**ydhK, Uncharacterized protein YdhK in Bacillus subtilis**

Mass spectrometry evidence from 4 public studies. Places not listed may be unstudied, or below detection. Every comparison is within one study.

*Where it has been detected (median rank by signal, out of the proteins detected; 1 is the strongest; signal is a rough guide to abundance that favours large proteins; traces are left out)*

  pellicle biofilm  #710 of 2500 (1 study)
  cultured cells  #1300 of 2000 (2 studies, 1200 to 1300)

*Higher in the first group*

  Bacillus subtilis PY79 wild-type cells; 3% ethanol (60 min) vs untreated: 6.2-fold (n=3)
  Bacillus subtilis PY79 cells with stop codons in rsbRA and rsbS and deletion of other stressosome components; 3% ethanol (60 min) vs untreated, in rsbRA/rsbS stop-codon strain: 15-fold (n=3)
  Bacillus subtilis cultures grown in LB medium at 37 °C; 15 min at 54 °C vs before heat shock, wild type: 13-fold (n=3)
  Bacillus subtilis cultures grown in LB medium at 37 °C; 30 min at 54 °C vs before heat shock, wild type: 11-fold (n=3)
  Bacillus subtilis cultures grown in LB medium at 37 °C; 60 min at 54 °C vs before heat shock, wild type: 8.6-fold (n=3)
  Bacillus subtilis cultures grown in LB medium at 37 °C; 15 min at 54 °C vs before heat shock, ymcA deletion: 5.6-fold (n=3); this study has 2 more such comparisons
  Bacillus subtilis 168 cells grown in LB; transition phase vs late exponential phase, wild type: 2.9-fold (n=4)
  Bacillus subtilis 168 cells grown in LB; transition phase vs late exponential phase, ymcA deletion: 5.5-fold (n=4)
  Bacillus subtilis 168 cells grown in LB; transition phase vs late exponential phase, (p)ppGpp0 mutant: 6.4-fold (n=4)

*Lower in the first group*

  pellicle biofilm of Bacillus subtilis NCIB 3610; 20 h vs 8 h of biofilm growth: 30-fold (n=3)
  pellicle biofilm of Bacillus subtilis NCIB 3610; 32 h vs 8 h of biofilm growth: 30-fold (n=3)